Alox5, Polyunsaturated fatty acid 5-lipoxygenase, Mus musculus [P48999]

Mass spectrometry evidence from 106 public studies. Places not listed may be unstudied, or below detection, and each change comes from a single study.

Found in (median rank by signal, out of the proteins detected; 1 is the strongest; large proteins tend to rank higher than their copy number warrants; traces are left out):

* peritoneal mast cells; no. 110 of 4700 (1 study)
* primary myoblasts; no. 170 of 5000 (2 studies, 96 to 240)
* peritoneal macrophages; no. 200 of 6800 (1 study)
* blood basophils; no. 180 of 3700 (1 study)
* mast cells; no. 260 of 6600 (1 study)
* alveolar macrophages; no. 230 of 4000 (1 study)
* lung neutrophils; no. 250 of 4000 (2 studies, 160 to 350)
* bone marrow neutrophils; no. 260 of 3700 (4 studies, 150 to 710)
* liver-recruited macrophages; no. 370 of 4600 (1 study)
* peritoneal exudate cells; no. 460 of 4700 (1 study)
* dorsal root ganglion macrophages; no. 300 of 1900 (1 study)
* blood myeloid cells; no. 630 of 6000 (1 study)
* synovial fluid; no. 430 of 2000 (1 study)
* leukemia stem cells; no. 1200 of 6100 (2 studies, 440 to 1900)
* lineage-negative bone marrow cells; no. 940 of 4000 (1 study)
* bone marrow; no. 1100 of 4400 (4 studies, 460 to 2600)
* calvaria; no. 1200 of 4600 (1 study)
* microglia; no. 1500 of 6100 (8 studies, middle half 1200 to 1700)
* monocytic MDSCs; no. 880 of 1900 (1 study)
* RAW264.7 cells; no. 1500 of 5300 (3 studies, 1200 to 3300)
* bone marrow-derived dendritic cells; no. 1200 of 2900 (2 studies, 880 to 1500)
* C2C12 myotubes; no. 1400 of 3700 (4 studies, 800 to 1400)
* cultured microglia; no. 1900 of 7000 (1 study)
* C2C12 myoblasts; no. 970 of 1700 (1 study)
* forearm bone; no. 1900 of 6400 (1 study)
* pelvis; no. 2000 of 6100 (1 study)
* muscle stem cells; no. 2200 of 6900 (1 study)
* preosteoclasts; no. 2200 of 5600 (1 study)
* femur; no. 2400 of 6200 (1 study)
* J774A.1 cells; no. 2300 of 5900 (1 study)
* saliva; no. 1500 of 2200 (1 study)
* paw skin; no. 2800 of 6900 (2 studies, 2700 to 3000)
* bone marrow-derived dendritic cells (Mus musculus with Murine coronavirus); no. 1700 of 2600 (1 study)
* C2C12 cells; no. 2900 of 7200 (1 study)
* bone marrow-derived macrophages; no. 2900 of 7100 (4 studies, 1500 to 4800)
* cortical GFP-negative cells; no. 2300 of 3900 (2 studies, 1900 to 2600)
* cardiomyocytes; no. 2900 of 5800 (2 studies, 2300 to 3600)
* heart left ventricle; no. 2800 of 5100 (2 studies, 2800 to 2900)
* thoracic aorta; no. 3500 of 7900 (1 study)
* colon epithelial cells; no. 3500 of 7700 (1 study)
* blood progenitor cells; no. 3600 of 8300 (1 study)
* left atrium; no. 2900 of 5300 (2 studies, 2700 to 3100)
* right ventricle; no. 2900 of 4900 (2 studies, 2600 to 3100)
* heart; no. 3100 of 5500 (7 studies, 1600 to 3300)
* adipose tissue; no. 3400 of 6500 (1 study)
* right atrium; no. 3200 of 5500 (2 studies, 2800 to 3600)
* left ventricle; no. 3100 of 5000 (2 studies, 2700 to 3500)
* visceral adipose tissue; no. 4300 of 8700 (1 study)
* subcutaneous adipose tissue; no. 4300 of 8700 (1 study)
* stomach; no. 4100 of 7700 (1 study)
* aorta; no. 3300 of 4800 (1 study)
* subcutaneous white adipose tissue; no. 4000 of 7100 (2 studies, 3700 to 4200)
* AML cells; no. 3600 of 5600 (1 study)
* spleen; no. 4500 of 8600 (3 studies, 4100 to 6100)
* diaphragm; no. 3800 of 6100 (1 study)
* sciatic nerve; no. 4300 of 7100 (2 studies)
* Ba/F3 cells; no. 3900 of 5700 (1 study)
* lung; no. 4400 of 7000 (7 studies, 1000 to 5500)
* jejunum; no. 4700 of 7600 (2 studies, 2500 to 6800)
* spinal cord macrophages; no. 4900 of 8400 (1 study)
* intestine; no. 5100 of 8000 (1 study)
* CD4+ T cells; no. 4900 of 7100 (1 study)
* brown adipose tissue; no. 5300 of 7900 (1 study)
* gonadal white adipocytes; no. 5200 of 7600 (1 study)
* testis; no. 5700 of 8400 (1 study)

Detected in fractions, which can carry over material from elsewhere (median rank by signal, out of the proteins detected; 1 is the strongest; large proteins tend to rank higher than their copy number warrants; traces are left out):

* bone marrow neutrophils, neutrophil extracellular traps; no. 560 of 4600 (1 study)
* bone marrow neutrophils, neutrophil extracellular traps (Mus musculus with SFTS virus); no. 680 of 4200 (1 study)
* bone marrow-derived dendritic cells, phagosomes; no. 520 of 2300 (1 study)
* J774 macrophages, light membranes; no. 820 of 3100 (1 study)
* bone marrow, cytoplasm; no. 1400 of 7300 (1 study)
* C2C12 cells, cytoplasm; no. 1800 of 6900 (1 study)
* bone marrow, membranes; no. 2500 of 8500 (1 study)

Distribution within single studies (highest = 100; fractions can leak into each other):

* left atrium 100, right ventricle 84, right atrium 70, left ventricle 29
* lung 100
* microglia 100, cultured microglia 32
* bone marrow 100, subcutaneous white adipose tissue 50, lung 43, gonadal adipose tissue 38, down to spleen 36
* paw skin 100, sciatic nerve 47

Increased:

* SGC-0946 vs DMSO, in mouse CD8 T cells activated and expanded in culture for 8 days: quantified only in SGC-0946 (n=4)
* oxaliplatin (50 uM, 48 h) vs vehicle, in cultured dorsal root ganglion explants of adult wild-type mice: 1.5x (n=4)
* medium from Atg7 knockout adipocytes vs medium from wild type adipocytes, both on high-fat diet, in medium conditioned for 24 h by gonadal white adipose tissue adipocytes from high-fat-diet-fed mice: 1.5x (n=4)
* CCDC134 knockout vs control sgRen, in Hoxb8-immortalized myeloid progenitors from C57BL/6 mice differentiated into macrophages in culture: 1.9x (n=4)
* monocytic MDSC vs TAM, in purified monocytic myeloid-derived suppressor cells differentiated ex vivo from bone marrow of C57BL/6 mice vs ex vivo differentiated bone marrow-derived myeloid cells of C57BL/6 mice cultured in B16F0-MCSF conditioned medium: 7.2x (n=3)
* cerulein-induced acute pancreatitis vs sham, in pancreas of mice: 1.6x (n=6)

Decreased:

* LPS and IL-4 (24 h) vs naive, in CD19+ B cells sorted from lymph nodes of adult C57BL/6 mice: quantified only in naive (n=3)
* GATA-2 -77 enhancer mutant vs wild type, in FACS-sorted blood progenitor cells from mice: 16x (n=3)
* Zbed6 knockout vs wild type, in C2C12 mouse myoblast cells: 5.6x
* Igf2 GGCT motif deletion vs wild type, in C2C12 mouse myoblast cell lysates: 13x
* 48 h of epiblast-like cell induction vs untreated, in mouse embryonic stem cells (E14TG2a) differentiated towards epiblast-like cells: 3.4x (n=4)
* AAV wild-type Rbm20 vs PBS, in wild-type mice, in hearts of mice: 1.3x (n=4)
* Rbm20-R636Q homozygous (DCM) vs wild type, both given PBS, in hearts of mice: 2x (n=4)
* Rbm20 P635L knock-in vs wild type, in NP-40 soluble fraction of left ventricles of 14-17 week old mice: 2.9x (n=6)
* Rbm20 R636Q knock-in vs wild type, in NP-40 soluble fraction of left ventricles of 14-17 week old mice: 3.3x (n=6)
* Rbm20 knockout vs wild type, in NP-40 soluble fraction of left ventricles of 14-17 week old mice: 1.4x (n=4)
* high-fat diet-induced obesity vs chow-fed control, in inguinal white adipose tissue of adult male C57BL/6J mice: 1.8x (n=5)
* wild-type Citrobacter rodentium infection vs uninfected, in intestinal epithelial cells isolated from the colon of mice: 1.8x (n=2)
* Slc6a6 (TauT) knockout vs wild type, in Lin-negative leukemia stem cells sorted from spleens of leukemic mice: 5.3x (n=5)
* IFN-γ and LPS (24 h) vs untreated, in mouse RAW264.7 macrophage cell line: 2.1x (n=3, technical repeats)
* chronic hypoxia vs standard chow diet (normoxia), in right ventricle of adult mice: 1.7x (n=4)
* high-fat diet vs control diet, in subcutaneous white adipose tissue of adult male C57BL/6 mice: 1.8x (n=6)

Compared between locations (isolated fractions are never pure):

* cTECs vs mTECs, in Mus musculus: 1.8x lower (n=3)
* left atrium vs left ventricle, in heart tissue of mice: 3.2x higher (n=3)
* lung vs kidney, in Mus musculus: quantified only in lung (n=3)
* sorted mast cells vs total peritoneal exudate cells, in Mus musculus: 3.1x higher (n=6)